Bromodomain containing 8 (BRD8), Sus scrofa

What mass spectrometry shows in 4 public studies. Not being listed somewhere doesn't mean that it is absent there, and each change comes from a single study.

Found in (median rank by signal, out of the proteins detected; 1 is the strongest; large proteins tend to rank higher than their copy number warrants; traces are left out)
- jejunum  no. 2400 of 3500 (1 study)
- pancreas  no. 3800 of 6900 (1 study)
- pancreatic ductal organoids  no. 5200 of 8300 (1 study)

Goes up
- born to hyperglycemic mothers vs born to normoglycemic mothers, in liver of 3-day-old wild-type piglets: 2.6x (n=9)